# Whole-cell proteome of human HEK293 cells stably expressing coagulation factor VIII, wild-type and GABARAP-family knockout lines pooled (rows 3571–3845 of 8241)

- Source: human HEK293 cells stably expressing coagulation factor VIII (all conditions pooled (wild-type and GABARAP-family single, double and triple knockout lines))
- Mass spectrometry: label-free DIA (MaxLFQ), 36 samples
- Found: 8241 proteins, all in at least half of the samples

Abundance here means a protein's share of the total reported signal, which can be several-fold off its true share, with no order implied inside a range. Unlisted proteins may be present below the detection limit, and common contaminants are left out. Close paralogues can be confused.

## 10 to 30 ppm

| gene name | protein name |
| --- | --- |
| AACS | Acetoacetyl-CoA synthetase |
| ABCC1 | Multidrug resistance-associated protein 1 |
| ACADS | Short-chain specific acyl-CoA dehydrogenase, mitochondrial |
| ACOT2 | Acyl-coenzyme A thioesterase 2, mitochondrial |
| ACOT8 | Acyl-coenzyme A thioesterase 8 |
| ACOX1 | Peroxisomal acyl-coenzyme A oxidase 1 |
| ACP2 | Lysosomal acid phosphatase |
| ACSL4 | Long-chain-fatty-acid--CoA ligase 4 |
| ACTMAP | Actin maturation protease |
| ADAT3 | Probable inactive tRNA-specific adenosine deaminase-like protein 3 |
| AGA | N(4)-(beta-N-acetylglucosaminyl)-L-asparaginase |
| ANAPC2 | Anaphase-promoting complex subunit 2 |
| ANKLE2 | Ankyrin repeat and LEM domain-containing protein 2 |
| AP3M2 | AP-3 complex subunit mu-2 |
| APAF1 | Apoptotic protease-activating factor 1 |
| ARHGEF12 | Rho guanine nucleotide exchange factor 12 |
| ARID1B | AT-rich interactive domain-containing protein 1B |
| AS3MT | Arsenite methyltransferase |
| ASF1B | Histone chaperone ASF1B |
| ATF7IP | Activating transcription factor 7-interacting protein 1 |
| ATP6V0D1 | V-type proton ATPase subunit d 1 |
| ATRX | Transcriptional regulator ATRX |
| AURKA | Aurora kinase A |
| BABAM1 | BRISC and BRCA1-A complex member 1 |
| BAG4 | BAG family molecular chaperone regulator 4 |
| BCOR | BCL-6 corepressor |
| BLM | RecQ-like DNA helicase BLM |
| BOLA3 | BolA-like protein 3 |
| BRAP | BRCA1-associated protein |
| BRD7 | Bromodomain-containing protein 7 |
| BRK1 | Protein BRICK1 |
| BRMS1L | Breast cancer metastasis-suppressor 1-like protein |
| C1orf52 | UPF0690 protein C1orf52 |
| CA8 | Carbonic anhydrase-related protein |
| CALCOCO1 | Calcium-binding and coiled-coil domain-containing protein 1 |
| CAMSAP2 | Calmodulin-regulated spectrin-associated protein 2 |
| CAPN7 | Calpain-7 |
| CCDC86 | Coiled-coil domain-containing protein 86 |
| CCNY | Cyclin-Y |
| CDK2AP1 | Cyclin-dependent kinase 2-associated protein 1 |
| CEBPZOS | Protein CEBPZOS |
| CEP290 | Centrosomal protein of 290 kDa |
| CEP85 | Centrosomal protein of 85 kDa |
| CETN2 | Centrin-2 |
| CETN3 | Centrin-3 |
| CHCHD1 | Small ribosomal subunit protein mS37 |
| CHD8 | Chromodomain-helicase-DNA-binding protein 8 |
| CNOT10 | CCR4-NOT transcription complex subunit 10 |
| COA4 | Cytochrome c oxidase assembly factor 4 homolog, mitochondrial |
| COMMD9 | COMM domain-containing protein 9 |
| COX15 | Heme A synthase COX15 |
| CPLANE1 | Ciliogenesis and planar polarity effector 1 |
| CPNE2 | Copine-2 |
| CTSA | Lysosomal protective protein |
| CWF19L1 | CWF19-like protein 1 |
| CYFIP2 | Cytoplasmic FMR1-interacting protein 2 |
| DDHD1 | Phospholipase DDHD1 |
| DHRS7B | Dehydrogenase/reductase SDR family member 7B |
| DHX40 | Probable ATP-dependent RNA helicase DHX40 |
| DHX8 | ATP-dependent RNA helicase DHX8 |
| DLGAP5 | Disks large-associated protein 5 |
| DNM3 | Dynamin-3 |
| DNPEP | Aspartyl aminopeptidase |
| DOCK1 | Dedicator of cytokinesis protein 1 |
| DOHH | Deoxyhypusine hydroxylase |
| DOK1 | Docking protein 1 |
| DPCD | Protein DPCD |
| DUSP9 | Dual specificity protein phosphatase 9 |
| DVL1 | Segment polarity protein dishevelled homolog DVL-1 |
| DYNLT1 | Dynein light chain Tctex-type 1 |
| EARS2 | Nondiscriminating glutamyl-tRNA synthetase EARS2, mitochondrial |
| ECD | Protein ecdysoneless homolog |
| EFNB1 | Ephrin-B1 |
| EIF2D | Eukaryotic translation initiation factor 2D |
| EIPR1 | EARP and GARP complex-interacting protein 1 |
| ELP2 | Elongator complex protein 2 |
| EML2 | Echinoderm microtubule-associated protein-like 2 |
| EXD2 | Exonuclease 3'-5' domain-containing protein 2 |
| EXOC3 | Exocyst complex component 3 |
| FADD | FAS-associated death domain protein |
| FAM169A | Soluble lamin-associated protein of 75 kDa |
| FAM171A2 | Protein FAM171A2 |
| FLYWCH1 | FLYWCH-type zinc finger-containing protein 1 |
| FMNL3 | Formin-like protein 3 |
| FYTTD1 | UAP56-interacting factor |
| GALNT7 | N-acetylgalactosaminyltransferase 7 |
| GATB | Glutamyl-tRNA(Gln) amidotransferase subunit B, mitochondrial |
| GCLC | Glutamate--cysteine ligase catalytic subunit |
| GEMIN6 | Gem-associated protein 6 |
| GET1 | Guided entry of tail-anchored proteins factor 1 |
| GINS2 | DNA replication complex GINS protein PSF2 |
| GMNN | Geminin |
| GMPR2 | GMP reductase 2 |
| GPATCH11 | G patch domain-containing protein 11 |
| GTF2E2 | Transcription initiation factor IIE subunit beta |
| GTF2H1 | General transcription factor IIH subunit 1 |
| HAGH | Hydroxyacylglutathione hydrolase, mitochondrial |
| HDAC6 | Protein deacetylase HDAC6 |
| HDHD2 | Haloacid dehalogenase-like hydrolase domain-containing protein 2 |
| HIF1AN | Hypoxia-inducible factor 1-alpha inhibitor |
| HMGN2 | Non-histone chromosomal protein HMG-17 |
| HSDL1 | Inactive hydroxysteroid dehydrogenase-like protein 1 |
| IFRD2 | Interferon-related developmental regulator 2 |
| IRF2BP2 | Interferon regulatory factor 2-binding protein 2 |
| ISY1 | Pre-mRNA-splicing factor ISY1 homolog |
| JUP | Junction plakoglobin |
| KCMF1 | E3 ubiquitin-protein ligase KCMF1 |
| KDM5C | Lysine-specific demethylase 5C |
| KIFC1 | Kinesin-like protein KIFC1 |
| KLC4 | Kinesin light chain 4 |
| KNOP1 | Lysine-rich nucleolar protein 1 |
| LAGE3 | EKC/KEOPS complex subunit LAGE3 |
| LAMC1 | Laminin subunit gamma-1 |
| LAMTOR5 | Ragulator complex protein LAMTOR5 |
| LEMD2 | LEM domain-containing protein 2 |
| LGALS1 | Galectin-1 |
| MAGI1 | Membrane-associated guanylate kinase, WW and PDZ domain-containing protein 1 |
| MAP2K6 | Dual specificity mitogen-activated protein kinase kinase 6 |
| MAP3K20 | Mitogen-activated protein kinase kinase kinase 20 |
| MAPRE2 | Microtubule-associated protein RP/EB family member 2 |
| MBOAT7 | Membrane-bound acylglycerophosphatidylinositol O-acyltransferase MBOAT7 |
| MED16 | Mediator of RNA polymerase II transcription subunit 16 |
| MED18 | Mediator of RNA polymerase II transcription subunit 18 |
| MED6 | Mediator of RNA polymerase II transcription subunit 6 |
| MEN1 | Menin |
| METTL26 | Methyltransferase-like 26 |
| MFN2 | Mitofusin-2 |
| MIER1 | Mesoderm induction early response protein 1 |
| MINPP1 | Multiple inositol polyphosphate phosphatase 1 |
| MOB2 | MOB kinase activator 2 |
| MOCS2 | Molybdopterin synthase catalytic subunit |
| MON2 | Protein MON2 homolog |
| MRFAP1 | MORF4 family-associated protein 1 |
| MRPL34 | Large ribosomal subunit protein bL34m |
| MRPS12 | Small ribosomal subunit protein uS12m |
| MT-ATP8 | ATP synthase F(0) complex subunit 8 |
| MTERF3 | Transcription termination factor 3, mitochondrial |
| MTMR1 | Phosphatidylinositol-3-phosphate phosphatase MTMR1 |
| MTMR10 | Myotubularin-related protein 10 |
| NAA35 | N-alpha-acetyltransferase 35, NatC auxiliary subunit |
| NAA40 | N-alpha-acetyltransferase 40 |
| NAGA | Alpha-N-acetylgalactosaminidase |
| NBAS | NBAS subunit of NRZ tethering complex |
| NCAPH2 | Condensin-2 complex subunit H2 |
| NDUFA3 | NADH dehydrogenase [ubiquinone] 1 alpha subcomplex subunit 3 |
| NECAP1 | Adaptin ear-binding coat-associated protein 1 |
| NIP7 | 60S ribosome subunit biogenesis protein NIP7 homolog |
| NIPBL | Nipped-B-like protein |
| NKAP | NF-kappa-B-activating protein |
| NOL10 | Nucleolar protein 10 |
| NOL7 | U3 small nucleolar RNA-associated protein NOL7 |
| NRDE2 | Nuclear exosome regulator NRDE2 |
| NSMCE1 | Non-structural maintenance of chromosomes element 1 homolog |
| NUBPL | Iron-sulfur cluster transfer protein NUBPL |
| NUDT16 | U8 snoRNA-decapping enzyme |
| NUDT9 | ADP-ribose pyrophosphatase, mitochondrial |
| OBSL1 | Obscurin-like protein 1 |
| OGDH | 2-oxoglutarate dehydrogenase complex component E1 |
| OSBPL1A | Oxysterol-binding protein-related protein 1 |
| OTUD4 | OTU domain-containing protein 4 |
| OVCA2 | Esterase OVCA2 |
| OXSM | 3-oxoacyl-[acyl-carrier-protein] synthase, mitochondrial |
| PABIR2 | PABIR family member 2 |
| PARD3 | Partitioning defective 3 homolog |
| PCCB | Propionyl-CoA carboxylase beta chain, mitochondrial |
| PDLIM4 | PDZ and LIM domain protein 4 |
| PHKB | Phosphorylase b kinase regulatory subunit beta |
| PIP4K2B | Phosphatidylinositol 5-phosphate 4-kinase type-2 beta |
| PLBD2 | Putative phospholipase B-like 2 |
| PLD6 | Mitochondrial cardiolipin hydrolase |
| PNKD | Probable thioesterase PNKD |
| POGLUT2 | Protein O-glucosyltransferase 2 |
| POLR2G | DNA-directed RNA polymerase II subunit RPB7 |
| POLR3E | DNA-directed RNA polymerase III subunit RPC5 |
| POLRMT | DNA-directed RNA polymerase, mitochondrial |
| POM121C | Nuclear envelope pore membrane protein POM 121C |
| POU2F1 | POU domain, class 2, transcription factor 1 |
| PPM1A | Protein phosphatase 1A |
| PPOX | Protoporphyrinogen oxidase |
| PPP2R1B | Serine/threonine-protein phosphatase 2A 65 kDa regulatory subunit A beta isoform |
| PRKAA2 | 5'-AMP-activated protein kinase catalytic subunit alpha-2 |
| PTBP2 | Polypyrimidine tract-binding protein 2 |
| PTGR3 | Prostaglandin reductase 3 |
| PUM2 | Pumilio homolog 2 |
| PUS3 | tRNA pseudouridine(38/39) synthase |
| QPRT | Nicotinate-nucleotide pyrophosphorylase [carboxylating] |
| RAB23 | Ras-related protein Rab-23 |
| RAD17 | Cell cycle checkpoint protein RAD17 |
| RAMAC | RNA guanine-N7 methyltransferase activating subunit |
| RANBP9 | Ran-binding protein 9 |
| RBM27 | RNA-binding protein 27 |
| RBM33 | RNA-binding protein 33 |
| RBM41 | RNA-binding protein 41 |
| RBPMS | RNA-binding protein with multiple splicing |
| RCC1L | RCC1-like G exchanging factor-like protein |
| REL | Proto-oncogene c-Rel |
| RFK | Riboflavin kinase |
| RGS10 | Regulator of G-protein signaling 10 |
| RIPK2 | Receptor-interacting serine/threonine-protein kinase 2 |
| RNF169 | E3 ubiquitin-protein ligase RNF169 |
| RNF214 | RING finger protein 214 |
| RPAIN | RPA-interacting protein |
| RPTOR | Regulatory-associated protein of mTOR |
| RPUSD2 | Pseudouridylate synthase RPUSD2 |
| RRS1 | Ribosome biogenesis regulatory protein homolog |
| RSBN1L | Lysine-specific demethylase RSBN1L |
| SAMD4B | Protein Smaug homolog 2 |
| SAP130 | Histone deacetylase complex subunit SAP130 |
| SCARB1 | Scavenger receptor class B member 1 |
| SERF2 | Small EDRK-rich factor 2 |
| SESN1 | Sestrin-1 |
| SETD2 | Histone-lysine N-methyltransferase SETD2 |
| SETDB1 | Histone-lysine N-methyltransferase SETDB1 |
| SFT2D2 | Vesicle transport protein SFT2B |
| SHQ1 | Protein SHQ1 homolog |
| SKP2 | S-phase kinase-associated protein 2 |
| SMAD4 | Mothers against decapentaplegic homolog 4 |
| SMAD5 | Mothers against decapentaplegic homolog 5 |
| SPAG5 | Sperm-associated antigen 5 |
| SPDL1 | Protein Spindly |
| SPRYD7 | SPRY domain-containing protein 7 |
| SRBD1 | S1 RNA-binding domain-containing protein 1 |
| SRPK2 | SRSF protein kinase 2 |
| STAT3 | Signal transducer and activator of transcription 3 |
| STK11IP | Serine/threonine-protein kinase 11-interacting protein |
| STX18 | Syntaxin-18 |
| SUZ12 | Polycomb protein SUZ12 |
| SYNGR1 | Synaptogyrin-1 |
| TACC1 | Transforming acidic coiled-coil-containing protein 1 |
| TAF2 | Transcription initiation factor TFIID subunit 2 |
| TAMM41 | Phosphatidate cytidylyltransferase, mitochondrial |
| TASOR | Protein TASOR |
| TBL2 | Transducin beta-like protein 2 |
| TDP2 | Tyrosyl-DNA phosphodiesterase 2 |
| THEM4 | Acyl-coenzyme A thioesterase THEM4 |
| THOC7 | THO complex subunit 7 |
| THTPA | Thiamine-triphosphatase |
| TIMELESS | Protein timeless homolog |
| TIMM21 | Mitochondrial import inner membrane translocase subunit Tim21 |
| TIMM29 | Mitochondrial import inner membrane translocase subunit Tim29 |
| TMEM167A | Protein kish-A |
| TMEM179B | Transmembrane protein 179B |
| TMEM230 | Transmembrane protein 230 |
| TMEM30A | Cell cycle control protein 50A |
| TMTC3 | Protein O-mannosyl-transferase TMTC3 |
| TOM1L1 | TOM1-like protein 1 |
| TPRKB | EKC/KEOPS complex subunit TPRKB |
| TRABD | TraB domain-containing protein |
| TRAPPC5 | Trafficking protein particle complex subunit 5 |
| TRAPPC8 | Trafficking protein particle complex subunit 8 |
| TRIM26 | Tripartite motif-containing protein 26 |
| TRIP12 | E3 ubiquitin-protein ligase TRIP12 |
| TRMT61A | tRNA (adenine(58)-N(1))-methyltransferase catalytic subunit TRMT61A |
| TTC27 | Tetratricopeptide repeat protein 27 |
| TXNDC9 | Thioredoxin domain-containing protein 9 |
| USP11 | Ubiquitin carboxyl-terminal hydrolase 11 |
| UTP20 | Small subunit processome component 20 homolog |
| UTP25 | U3 small nucleolar RNA-associated protein 25 homolog |
| VAC14 | Protein VAC14 homolog |
| VHL | von Hippel-Lindau disease tumor suppressor |
| VIRMA | Protein virilizer homolog |
| VPS33B | Vacuolar protein sorting-associated protein 33B |
| WASHC4 | WASH complex subunit 4 |
| WDR6 | tRNA (34-2'-O)-methyltransferase regulator WDR6 |
| WDR75 | WD repeat-containing protein 75 |
| WIPI2 | WD repeat domain phosphoinositide-interacting protein 2 |
| XXYLT1 | Xyloside xylosyltransferase 1 |
| YBEY | Endoribonuclease YbeY |
| YIF1B | Protein YIF1B |
| YIPF4 | Protein YIPF4 |
| YIPF5 | Protein YIPF5 |
| ZNF143 | Zinc finger protein 143 |
| ZNF768 | Zinc finger protein 768 |
| ZNFX1 | NFX1-type zinc finger-containing protein 1 |
| ZNHIT2 | Zinc finger HIT domain-containing protein 2 |